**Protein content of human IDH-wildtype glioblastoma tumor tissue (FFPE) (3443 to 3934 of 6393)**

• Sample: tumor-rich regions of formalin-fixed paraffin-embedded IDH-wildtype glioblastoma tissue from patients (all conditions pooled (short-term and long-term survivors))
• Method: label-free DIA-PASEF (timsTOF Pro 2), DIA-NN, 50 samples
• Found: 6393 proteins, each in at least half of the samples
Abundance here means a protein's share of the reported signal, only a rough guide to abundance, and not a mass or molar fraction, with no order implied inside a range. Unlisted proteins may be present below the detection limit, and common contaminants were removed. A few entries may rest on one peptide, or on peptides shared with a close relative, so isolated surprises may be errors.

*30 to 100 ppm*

| symbol | protein |
| --- | --- |
| 2022-09-06 |  |
| AAMP | Angio-associated migratory cell protein |
| ABCA1 | Phospholipid-transporting ATPase ABCA1 |
| ABCC4 | ATP-binding cassette sub-family C member 4 |
| ABHD5 | 1-acylglycerol-3-phosphate O-acyltransferase ABHD5 |
| ABI3 | ABI gene family member 3 |
| ACACB | Acetyl-CoA carboxylase 2 |
| ACAD11 | Acyl-CoA dehydrogenase family member 11 |
| ACBD3 | Golgi resident protein GCP60 |
| ACBD5 | Acyl-CoA-binding domain-containing protein 5 |
| ACOX2 | Peroxisomal acyl-coenzyme A oxidase 2 |
| ACOX3 | Peroxisomal acyl-coenzyme A oxidase 3 |
| ACSF3 | Malonate--CoA ligase ACSF3, mitochondrial |
| ACSL6 | Long-chain-fatty-acid--CoA ligase 6 |
| ACTR10 | Actin-related protein 10 |
| ADI1 | Acireductone dioxygenase |
| ADPRH | ADP-ribosylhydrolase ARH1 |
| AHNAK2 | Protein AHNAK2 |
| AKAP13 | A-kinase anchor protein 13 |
| ALDH1L2 | Mitochondrial 10-formyltetrahydrofolate dehydrogenase |
| ALG5 | Dolichyl-phosphate beta-glucosyltransferase |
| ALG9 | Alpha-1,2-mannosyltransferase ALG9 |
| ALOX5 | Polyunsaturated fatty acid 5-lipoxygenase |
| AMER2 | APC membrane recruitment protein 2 |
| AMPD3 | AMP deaminase 3 |
| ANLN | Anillin |
| ANO10 | Anoctamin-10 |
| AOC3 | Amine oxidase [copper-containing] 3 |
| AP3M2 | AP-3 complex subunit mu-2 |
| AP4S1 | AP-4 complex subunit sigma-1 |
| APC2 | Adenomatous polyposis coli protein 2 |
| APOA2 | Apolipoprotein A-II |
| ARHGAP18 | Rho GTPase-activating protein 18 |
| ARHGAP23 | Rho GTPase-activating protein 23 |
| ARHGAP35 | Rho GTPase-activating protein 35 |
| ARL6IP6 | ADP-ribosylation factor-like protein 6-interacting protein 6 |
| ARMC6 | Armadillo repeat-containing protein 6 |
| ARMC8 | Armadillo repeat-containing protein 8 |
| ASB6 | Ankyrin repeat and SOCS box protein 6 |
| ATG5 | Autophagy protein 5 |
| ATM | Serine-protein kinase ATM |
| ATP5S |  |
| ATP6AP2 | Renin receptor |
| ATXN2 | Ataxin-2 |
| BCAS3 | BCAS3 microtubule associated cell migration factor |
| BID | BH3-interacting domain death agonist |
| BIN3 | Bridging integrator 3 |
| BLOC1S1 | Biogenesis of lysosome-related organelles complex 1 subunit 1 |
| BLOC1S4 | Biogenesis of lysosome-related organelles complex 1 subunit 4 |
| BUD31 | Protein BUD31 homolog |
| C11orf48 |  |
| C17orf59 |  |
| C19orf43 |  |
| C1orf226 | Uncharacterized protein C1orf226 |
| C4B | Complement C4-B |
| C7 | Complement component C7 |
| C7orf50 |  |
| C8A | Complement component C8 alpha chain |
| C8orf33 | UPF0488 protein C8orf33 |
| C9orf89 |  |
| CAB39L | Calcium-binding protein 39-like |
| CADM1 | Cell adhesion molecule 1 |
| CADPS | Calcium-dependent secretion activator 1 |
| CAMSAP2 | Calmodulin-regulated spectrin-associated protein 2 |
| CAND2 | Cullin-associated NEDD8-dissociated protein 2 |
| CASP1 | Caspase-1 |
| CCDC50 | Coiled-coil domain-containing protein 50 |
| CCDC83 | Coiled-coil domain-containing protein 83 |
| CCDC88A | Girdin |
| CCDC90B | Coiled-coil domain-containing protein 90B, mitochondrial |
| CCT6B | T-complex protein 1 subunit zeta-2 |
| CD2BP2 | CD2 antigen cytoplasmic tail-binding protein 2 |
| CDC73 | Parafibromin |
| CDH1 | Cadherin-1 |
| CDH13 | Cadherin-13 |
| CHMP2B | Charged multivesicular body protein 2b |
| CHORDC1 | Cysteine and histidine-rich domain-containing protein 1 |
| CHPF | Chondroitin sulfate synthase 2 |
| CHPT1 | Cholinephosphotransferase 1 |
| CIAO1 | Probable cytosolic iron-sulfur protein assembly protein CIAO1 |
| CKMT1A | Creatine kinase U-type, mitochondrial |
| CLEC11A | C-type lectin domain family 11 member A |
| CLPB | Mitochondrial disaggregase |
| CLPTM1L | Lipid scramblase CLPTM1L |
| CMPK2 | UMP-CMP kinase 2, mitochondrial |
| CNOT2 | CCR4-NOT transcription complex subunit 2 |
| COG4 | Conserved oligomeric Golgi complex subunit 4 |
| COLEC12 | Collectin-12 |
| COX15 | Heme A synthase COX15 |
| COX20 | Cytochrome c oxidase assembly protein COX20, mitochondrial |
| CPLX2 | Complexin-2 |
| CPSF2 | Cleavage and polyadenylation specificity factor subunit 2 |
| CRABP2 | Cellular retinoic acid-binding protein 2 |
| CRNKL1 | Crooked neck-like protein 1 |
| CSNK1G2 | Casein kinase I isoform gamma-2 |
| CTBP2 | C-terminal-binding protein 2 |
| CTDP1 | RNA polymerase II subunit A C-terminal domain phosphatase |
| CTTNBP2NL | CTTNBP2 N-terminal-like protein |
| CUL2 | Cullin-2 |
| D2HGDH | D-2-hydroxyglutarate dehydrogenase, mitochondrial |
| DAAM2 | Disheveled-associated activator of morphogenesis 2 |
| DAGLB | Diacylglycerol lipase-beta |
| DBR1 | Lariat debranching enzyme |
| DDHD2 | Triacylglycerol hydrolase DDHD2 |
| DDX47 | Probable ATP-dependent RNA helicase DDX47 |
| DDX50 | ATP-dependent RNA helicase DDX50 |
| DDX51 | ATP-dependent RNA helicase DDX51 |
| DDX58 |  |
| DHODH | Dihydroorotate dehydrogenase (quinone), mitochondrial |
| DHRS1 | Dehydrogenase/reductase SDR family member 1 |
| DHRS13 | Dehydrogenase/reductase SDR family member 13 |
| DHTKD1 | 2-oxoadipate dehydrogenase complex component E1 |
| DHX38 | Pre-mRNA-splicing factor ATP-dependent RNA helicase PRP16 |
| DIRAS1 | GTP-binding protein Di-Ras1 |
| DIS3 | Exosome complex exonuclease RRP44 |
| DMWD | Dystrophia myotonica WD repeat-containing protein |
| DOCK11 | Dedicator of cytokinesis protein 11 |
| DOCK6 | Dedicator of cytokinesis protein 6 |
| DYNC2H1 | Cytoplasmic dynein 2 heavy chain 1 |
| ECE1 | Endothelin-converting enzyme 1 |
| ECSIT | Evolutionarily conserved signaling intermediate in Toll pathway, mitochondrial |
| EEFSEC | Selenocysteine-specific elongation factor |
| EFCAB3 | EF-hand calcium-binding domain-containing protein 3 |
| EIF2C2 |  |
| EIF3M | Eukaryotic translation initiation factor 3 subunit M |
| ELAVL2 | ELAV-like protein 2 |
| EMC4 | ER membrane protein complex subunit 4 |
| EML1 | Echinoderm microtubule-associated protein-like 1 |
| EPPK1 | Epiplakin |
| ERF | ETS domain-containing transcription factor ERF |
| ERGIC2 | Endoplasmic reticulum-Golgi intermediate compartment protein 2 |
| ERMN | Ermin |
| EXOC1 | Exocyst complex component 1 |
| EXOSC10 | Exosome complex component 10 |
| FAM114A2 | Protein FAM114A2 |
| FAM168A | Protein FAM168A |
| FAM96A |  |
| FASTKD2 | FAST kinase domain-containing protein 2, mitochondrial |
| FBP1 | Fructose-1,6-bisphosphatase 1 |
| FGD4 | FYVE, RhoGEF and PH domain-containing protein 4 |
| FKBP11 | Peptidyl-prolyl cis-trans isomerase FKBP11 |
| FLT1 | Vascular endothelial growth factor receptor 1 |
| FMN2 | Formin-2 |
| FMNL1 | Formin-like protein 1 |
| FRK | Tyrosine-protein kinase FRK |
| FSD1 | Fibronectin type III and SPRY domain-containing protein 1 |
| FTSJD2 |  |
| FUNDC2 | FUN14 domain-containing protein 2 |
| FYTTD1 | UAP56-interacting factor |
| GBF1 | Golgi-specific brefeldin A-resistance guanine nucleotide exchange factor 1 |
| GDAP1L1 | Ganglioside-induced differentiation-associated protein 1-like 1 |
| GDAP2 | Ganglioside-induced differentiation-associated protein 2 |
| GDPD1 | Lysophospholipase D GDPD1 |
| GGA1 | ADP-ribosylation factor-binding protein GGA1 |
| GGT7 | Glutathione hydrolase 7 |
| GHITM | Growth hormone-inducible transmembrane protein |
| GLYR1 | Cytokine-like nuclear factor N-PAC |
| GNB5 | Guanine nucleotide-binding protein subunit beta-5 |
| GOLGA3 | Golgin subfamily A member 3 |
| GOLGA7 | Golgin subfamily A member 7 |
| GOLPH3 | Golgi phosphoprotein 3 |
| GOSR1 | Golgi SNAP receptor complex member 1 |
| GPC4 | Glypican-4 |
| GPKOW | G-patch domain and KOW motifs-containing protein |
| GRB7 | Growth factor receptor-bound protein 7 |
| GRSF1 | G-rich sequence factor 1 |
| GSPT2 | Eukaryotic peptide chain release factor GTP-binding subunit ERF3B |
| GTPBP1 | GTP-binding protein 1 |
| HACE1 | E3 ubiquitin-protein ligase HACE1 |
| HAUS6 | HAUS augmin-like complex subunit 6 |
| HBG1 | Hemoglobin subunit gamma-1 |
| HDDC2 | 5'-deoxynucleotidase HDDC2 |
| HECTD1 | E3 ubiquitin-protein ligase HECTD1 |
| HINT3 | Adenosine 5'-monophosphoramidase HINT3 |
| HMBS | Porphobilinogen deaminase |
| HMGB1 | High mobility group protein B1 |
| HMGB3 | High mobility group protein B3 |
| HMGCS1 | Hydroxymethylglutaryl-CoA synthase, cytoplasmic |
| HMHA1 |  |
| HN1 |  |
| HOMER3 | Homer protein homolog 3 |
| HYPK | Huntingtin-interacting protein K |
| ICAM5 | Intercellular adhesion molecule 5 |
| IGSF1 | Immunoglobulin superfamily member 1 |
| IKBKG | NF-kappa-B essential modulator |
| IMP3 | U3 small nucleolar ribonucleoprotein protein IMP3 |
| INPP5D | Phosphatidylinositol 3,4,5-trisphosphate 5-phosphatase 1 |
| IRAK4 | Interleukin-1 receptor-associated kinase 4 |
| IRF2BP1 | Interferon regulatory factor 2-binding protein 1 |
| IRF9 | Interferon regulatory factor 9 |
| ISCA2 | Iron-sulfur cluster assembly 2 homolog, mitochondrial |
| ISG15 | Ubiquitin-like protein ISG15 |
| ITGAX | Integrin alpha-X |
| ITIH5 | Inter-alpha-trypsin inhibitor heavy chain H5 |
| IWS1 | Protein IWS1 homolog |
| KDR | Vascular endothelial growth factor receptor 2 |
| KLC2 | Kinesin light chain 2 |
| KLC4 | Kinesin light chain 4 |
| KRT7 | Keratin, type II cytoskeletal 7 |
| L2HGDH | L-2-hydroxyglutarate dehydrogenase, mitochondrial |
| LEO1 | RNA polymerase-associated protein LEO1 |
| LIG3 | DNA ligase 3 |
| LINGO1 | Leucine-rich repeat and immunoglobulin-like domain-containing nogo receptor-interacting protein 1 |
| LRBA | Lipopolysaccharide-responsive and beige-like anchor protein |
| LRRC14 | Leucine-rich repeat-containing protein 14 |
| LSM7 | U6 snRNA-associated Sm-like protein LSm7 |
| LXN | Latexin |
| MADD | MAP kinase-activating death domain protein |
| MAN1A1 | Mannosyl-oligosaccharide 1,2-alpha-mannosidase IA |
| MAP6D1 | MAP6 domain-containing protein 1 |
| MARK2 | Serine/threonine-protein kinase MARK2 |
| MARS2 | Methionine--tRNA ligase, mitochondrial |
| MBLAC2 | Acyl-coenzyme A thioesterase MBLAC2 |
| MBOAT2 | Membrane-bound glycerophospholipid O-acyltransferase 2 |
| MDN1 | Midasin |
| ME3 | NADP-dependent malic enzyme, mitochondrial |
| MEPCE | 7SK snRNA methylphosphate capping enzyme |
| MEST | Mesoderm-specific transcript homolog protein |
| MGP | Matrix Gla protein |
| MGST1 | Microsomal glutathione S-transferase 1 |
| MGST3 | Glutathione S-transferase 3, mitochondrial |
| MICAL3 | [F-actin]-monooxygenase MICAL3 |
| MINK1 | Misshapen-like kinase 1 |
| MLC1 | Membrane protein MLC1 |
| MLF2 | Myeloid leukemia factor 2 |
| MMRN1 | Multimerin-1 |
| MMS19 | MMS19 nucleotide excision repair protein homolog |
| MMTAG2 | Multiple myeloma tumor-associated protein 2 |
| MOBP | Myelin-associated oligodendrocyte basic protein |
| MOCS3 | Adenylyltransferase and sulfurtransferase MOCS3 |
| MOV10 | Helicase MOV-10 |
| MOXD1 | DBH-like monooxygenase protein 1 |
| MPDZ | Multiple PDZ domain protein |
| MRAS | Ras-related protein M-Ras |
| MREG | Melanoregulin |
| MROH1 | Maestro heat-like repeat-containing protein family member 1 |
| MRPL10 | Large ribosomal subunit protein uL10m |
| MRPL24 | Large ribosomal subunit protein uL24m |
| MRPL40 | Large ribosomal subunit protein mL40 |
| MRPL41 | Large ribosomal subunit protein mL41 |
| MRPL43 | Large ribosomal subunit protein mL43 |
| MRPL45 | Large ribosomal subunit protein mL45 |
| MRPL54 | Large ribosomal subunit protein mL54 |
| MRPS18A | Large ribosomal subunit protein mL66 |
| MRPS25 | Small ribosomal subunit protein mS25 |
| MRPS34 | Small ribosomal subunit protein mS34 |
| MRPS6 | Small ribosomal subunit protein bS6m |
| MRTO4 | mRNA turnover protein 4 homolog |
| MT-ND5 | NADH-ubiquinone oxidoreductase chain 5 |
| MT-ND6 | NADH-ubiquinone oxidoreductase chain 6 |
| MTFR1L | Mitochondrial fission regulator 1-like |
| MTIF2 | Translation initiation factor IF-2, mitochondrial |
| MTMR2 | Phosphatidylinositol-3,5-bisphosphate 3-phosphatase MTMR2 |
| N4BP2L2 | NEDD4-binding protein 2-like 2 |
| NAV1 | Neuron navigator 1 |
| NCAPG2 | Condensin-2 complex subunit G2 |
| NCS1 | Neuronal calcium sensor 1 |
| NDUFA3 | NADH dehydrogenase [ubiquinone] 1 alpha subcomplex subunit 3 |
| NDUFS6 | NADH dehydrogenase [ubiquinone] iron-sulfur protein 6, mitochondrial |
| NEBL | Nebulette |
| NEO1 | Neogenin |
| NF2 | Merlin |
| NFKB2 | Nuclear factor NF-kappa-B p100 subunit |
| NISCH | Nischarin |
| NOVA2 | RNA-binding protein Nova-2 |
| NRAS | GTPase NRas |
| NTRK3 | NT-3 growth factor receptor |
| NUBP1 | Cytosolic Fe-S cluster assembly factor NUBP1 |
| NUBP2 | Cytosolic Fe-S cluster assembly factor NUBP2 |
| NUDT18 | 8-oxo-dGDP phosphatase NUDT18 |
| NUP153 | Nuclear pore complex protein Nup153 |
| NUP210L | Nuclear pore membrane glycoprotein 210-like |
| NUP37 | Nucleoporin Nup37 |
| ODR4 | Protein odr-4 homolog |
| OGN | Mimecan |
| OGT | UDP-N-acetylglucosamine--peptide N-acetylglucosaminyltransferase 110 kDa subunit |
| OSBPL1A | Oxysterol-binding protein-related protein 1 |
| OSTC | Oligosaccharyltransferase complex subunit OSTC |
| PAK4 | Serine/threonine-protein kinase PAK 4 |
| PARP14 | Protein mono-ADP-ribosyltransferase PARP14 |
| PARP9 | Protein mono-ADP-ribosyltransferase PARP9 |
| PARVA | Alpha-parvin |
| PATL1 | Protein PAT1 homolog 1 |
| PBRM1 | Protein polybromo-1 |
| PCM1 | Pericentriolar material 1 protein |
| PCSK1 | Neuroendocrine convertase 1 |
| PDSS2 | All trans-polyprenyl-diphosphate synthase PDSS2 |
| PECAM1 | Platelet endothelial cell adhesion molecule |
| PELO | Protein pelota homolog |
| PEX14 | Peroxisomal membrane protein PEX14 |
| PEX19 | Peroxisomal biogenesis factor 19 |
| PFKFB2 | 6-phosphofructo-2-kinase/fructose-2,6-bisphosphatase 2 |
| PGLYRP2 | N-acetylmuramoyl-L-alanine amidase |
| PGM5 | Phosphoglucomutase-like protein 5 |
| PHACTR1 | Phosphatase and actin regulator 1 |
| PHKA1 | Phosphorylase b kinase regulatory subunit alpha, skeletal muscle isoform |
| PIEZO1 | Piezo-type mechanosensitive ion channel component 1 |
| PITPNM1 | Membrane-associated phosphatidylinositol transfer protein 1 |
| PLA2G4A | Cytosolic phospholipase A2 |
| PLBD1 | Phospholipase B-like 1 |
| PLCB1 | 1-phosphatidylinositol 4,5-bisphosphate phosphodiesterase beta-1 |
| PLXNB3 | Plexin-B3 |
| POFUT2 | GDP-fucose protein O-fucosyltransferase 2 |
| POGLUT1 | Protein O-glucosyltransferase 1 |
| POGZ | Pogo transposable element with ZNF domain |
| POLR2C | DNA-directed RNA polymerase II subunit RPB3 |
| POLR2H | DNA-directed RNA polymerases I, II, and III subunit RPABC3 |
| PPBP | Platelet basic protein |
| PPFIA3 | Liprin-alpha-3 |
| PPL | Periplakin |
| PPP2R5A | Serine/threonine-protein phosphatase 2A 56 kDa regulatory subunit alpha isoform |
| PPWD1 | Peptidylprolyl isomerase domain and WD repeat-containing protein 1 |
| PRKCB | Protein kinase C beta type |
| PRODH | Proline dehydrogenase 1, mitochondrial |
| PRPF4B |  |
| PRPS2 | Ribose-phosphate pyrophosphokinase 2 |
| PSMG2 | Proteasome assembly chaperone 2 |
| PSMG3 | Proteasome assembly chaperone 3 |
| PTPN9 | Tyrosine-protein phosphatase non-receptor type 9 |
| PTRH2 | Peptidyl-tRNA hydrolase 2, mitochondrial |
| PUM1 | Pumilio homolog 1 |
| PUS1 | Pseudouridylate synthase 1 homolog |
| PUS7 | Pseudouridylate synthase 7 homolog |
| PVR | Poliovirus receptor |
| PVRL1 |  |
| PXMP2 | Peroxisomal membrane protein 2 |
| RAB11FIP5 | Rab11 family-interacting protein 5 |
| RAB12 | Ras-related protein Rab-12 |
| RAB24 | Ras-related protein Rab-24 |
| RAB27A | Ras-related protein Rab-27A |
| RAB9A | Ras-related protein Rab-9A |
| RABAC1 | Prenylated Rab acceptor protein 1 |
| RABEP2 | Rab GTPase-binding effector protein 2 |
| RABGAP1L |  |
| RASSF2 | Ras association domain-containing protein 2 |
| RBCK1 | RanBP-type and C3HC4-type zinc finger-containing protein 1 |
| RBM5 | RNA-binding protein 5 |
| RCN3 | Reticulocalbin-3 |
| REEP2 | Receptor expression-enhancing protein 2 |
| REXO2 | Oligoribonuclease, mitochondrial |
| RGN | Regucalcin |
| RGS12 | Regulator of G-protein signaling 12 |
| RILPL1 | RILP-like protein 1 |
| RIN1 | Ras and Rab interactor 1 |
| RIPK1 | Receptor-interacting serine/threonine-protein kinase 1 |
| RLBP1 | Retinaldehyde-binding protein 1 |
| RNASE2 | Non-secretory ribonuclease |
| RNMT | mRNA cap guanine-N(7) methyltransferase |
| ROGDI | Protein rogdi homolog |
| RPF2 | Ribosome production factor 2 homolog |
| RPL36AL | Ribosomal protein eL42-like |
| RPS26 | Small ribosomal subunit protein eS26 |
| RPS6KA2 | Ribosomal protein S6 kinase alpha-2 |
| RPTOR | Regulatory-associated protein of mTOR |
| RQCD1 |  |
| RRM2 | Ribonucleoside-diphosphate reductase subunit M2 |
| RRP12 | RRP12-like protein |
| RTF1 | RNA polymerase-associated protein RTF1 homolog |
| S100A16 | Protein S100-A16 |
| SCAF4 | SR-related and CTD-associated factor 4 |
| SCAMP2 | Secretory carrier-associated membrane protein 2 |
| SCRN2 | Secernin-2 |
| SEH1L | Nucleoporin SEH1 |
| SERPINE1 | Plasminogen activator inhibitor 1 |
| SF3B4 | Splicing factor 3B subunit 4 |
| SFN | 14-3-3 protein sigma |
| SH3BGRL2 | SH3 domain-binding glutamic acid-rich-like protein 2 |
| SIN3A | Paired amphipathic helix protein Sin3a |
| SIRT5 | NAD-dependent protein deacylase sirtuin-5, mitochondrial |
| SLC12A3 | Solute carrier family 12 member 3 |
| SLC1A5 | Neutral amino acid transporter B(0) |
| SLC25A10 | Mitochondrial dicarboxylate carrier |
| SLC2A10 | Solute carrier family 2, facilitated glucose transporter member 10 |
| SLC30A1 | Proton-coupled zinc antiporter SLC30A1 |
| SLC33A1 | Acetyl-coenzyme A transporter 1 |
| SLTM | SAFB-like transcription modulator |
| SMARCB1 | SWI/SNF-related matrix-associated actin-dependent regulator of chromatin subfamily B member 1 |
| SMC2 | Structural maintenance of chromosomes protein 2 |
| SMCHD1 | Structural maintenance of chromosomes flexible hinge domain-containing protein 1 |
| SMYD3 | Histone-lysine N-methyltransferase SMYD3 |
| SMYD5 | Protein-lysine N-trimethyltransferase SMYD5 |
| SNX33 | Sorting nexin-33 |
| SOGA3 |  |
| SPAST | Spastin |
| SPATA20 | Spermatogenesis-associated protein 20 |
| SPATA5 |  |
| SPIRE1 | Protein spire homolog 1 |
| SRBD1 | S1 RNA-binding domain-containing protein 1 |
| SRP72 | Signal recognition particle subunit SRP72 |
| SRXN1 | Sulfiredoxin-1 |
| SSH3 | Protein phosphatase Slingshot homolog 3 |
| STAM2 | Signal transducing adapter molecule 2 |
| STARD3NL | STARD3 N-terminal-like protein |
| STARD7 | StAR-related lipid transfer protein 7, mitochondrial |
| STBD1 | Starch-binding domain-containing protein 1 |
| STK10 | Serine/threonine-protein kinase 10 |
| STK38L | Serine/threonine-protein kinase 38-like |
| STX5 | Syntaxin-5 |
| SUPT6H | Transcription elongation factor SPT6 |
| SUPV3L1 | ATP-dependent RNA helicase SUPV3L1, mitochondrial |
| SYNE2 | Nesprin-2 |
| SYNGR2 | Synaptogyrin-2 |
| TAB1 | TGF-beta-activated kinase 1 and MAP3K7-binding protein 1 |
| TAF15 | TATA-binding protein-associated factor 2N |
| TAF9 | Transcription initiation factor TFIID subunit 9 |
| TBC1D10B | TBC1 domain family member 10B |
| TBCE | Tubulin-specific chaperone E |
| TBCK | TBC domain-containing protein kinase-like protein |
| TECPR2 | Tectonin beta-propeller repeat-containing protein 2 |
| TES | Testin |
| TGFB1 | Transforming growth factor beta-1 proprotein |
| THEMIS2 | Protein THEMIS2 |
| THOC1 | THO complex subunit 1 |
| THOC2 | THO complex subunit 2 |
| TIA1 | Cytotoxic granule associated RNA binding protein TIA1 |
| TIMM10 | Mitochondrial import inner membrane translocase subunit Tim10 |
| TIMM9 | Mitochondrial import inner membrane translocase subunit Tim9 |
| TMED8 | Protein TMED8 |
| TMEM126A | Transmembrane protein 126A |
| TMEM132A | Transmembrane protein 132A |
| TMEM201 | Transmembrane protein 201 |
| TMEM209 | Transmembrane protein 209 |
| TMEM214 | Transmembrane protein 214 |
| TMEM41A | Transmembrane protein 41A |
| TMEM70 | Transmembrane protein 70, mitochondrial |
| TNS3 | Tensin-3 |
| TNXB | Tenascin-X |
| TOM1L1 | TOM1-like protein 1 |
| TOMM34 | Mitochondrial import receptor subunit TOM34 |
| TOR1B | Torsin-1B |
| TOR4A | Torsin-4A |
| TRAPPC11 | Trafficking protein particle complex subunit 11 |
| TRAPPC6B | Trafficking protein particle complex subunit 6B |
| TRIM26 | Tripartite motif-containing protein 26 |
| TRIM27 | Zinc finger protein RFP |
| TRIM3 | Tripartite motif-containing protein 3 |
| TRIM46 | Tripartite motif-containing protein 46 |
| TRIP10 | Cdc42-interacting protein 4 |
| TRPM1 | Transient receptor potential cation channel subfamily M member 1 |
| TTC28 | Tetratricopeptide repeat protein 28 |
| TTC9C | Tetratricopeptide repeat protein 9C |
| TTL | Tubulin--tyrosine ligase |
| TTN | Titin |
| TXLNA | Alpha-taxilin |
| UBAC1 | Ubiquitin-associated domain-containing protein 1 |
| UBAP2 | Ubiquitin-associated protein 2 |
| UBE2H | Ubiquitin-conjugating enzyme E2 H |
| UBR1 | E3 ubiquitin-protein ligase UBR1 |
| UEVLD | Ubiquitin-conjugating enzyme E2 variant 3 |
| UFSP2 | Ufm1-specific protease 2 |
| UNC13D | Protein unc-13 homolog D |
| UNC80 | Protein unc-80 homolog |
| UPF2 | Regulator of nonsense transcripts 2 |
| UPP1 | Uridine phosphorylase 1 |
| VAT1L | Synaptic vesicle membrane protein VAT-1 homolog-like |
| VCAM1 | Vascular cell adhesion protein 1 |
| VPS13A | Intermembrane lipid transfer protein VPS13A |
| VPS37C | Vacuolar protein sorting-associated protein 37C |
| VSIG4 | V-set and immunoglobulin domain-containing protein 4 |
| VWA8 | von Willebrand factor A domain-containing protein 8 |
| WASHC3 | WASH complex subunit 3 |
| WDR11 | WD repeat-containing protein 11 |
| WRNIP1 | ATPase WRNIP1 |
| XIAP | E3 ubiquitin-protein ligase XIAP |
| XPO4 | Exportin-4 |
| YIF1B | Protein YIF1B |
| YME1L1 | ATP-dependent zinc metalloprotease YME1L1 |
| YOD1 | Ubiquitin thioesterase OTU1 |
| YTHDF3 | YTH domain-containing family protein 3 |
| ZADH2 |  |
| ZC3HC1 | Zinc finger C3HC-type protein 1 |
| ZFYVE1 | Zinc finger FYVE domain-containing protein 1 |
| ZNF638 | Zinc finger protein 638 |
| ZZEF1 | Zinc finger ZZ-type and EF-hand domain-containing protein 1 |

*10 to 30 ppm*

| gene | protein |
| --- | --- |
| C5orf51 |  |
| CEP41 | Centrosomal protein of 41 kDa |
| CNN1 | Calponin-1 |
| CPNE6 | Copine-6 |
| DECR2 | Peroxisomal 2,4-dienoyl-CoA reductase [(3E)-enoyl-CoA-producing] |
| GPT2 | Alanine aminotransferase 2 |
| HAT1 | Histone acetyltransferase type B catalytic subunit |
| HCK | Tyrosine-protein kinase HCK |
| IMPACT | Protein IMPACT |
| ITPR3 | Inositol 1,4,5-trisphosphate-gated calcium channel ITPR3 |
| LSM14A | Protein LSM14 homolog A |
| NDRG3 | Protein NDRG3 |
| PARP4 | Protein mono-ADP-ribosyltransferase PARP4 |
| PURB | Transcriptional regulator protein Pur-beta |
| SENP3 | Sentrin-specific protease 3 |
| SLC25A18 | Mitochondrial glutamate carrier 2 |
| TIMM21 | Mitochondrial import inner membrane translocase subunit Tim21 |
| TMEM192 | Transmembrane protein 192 |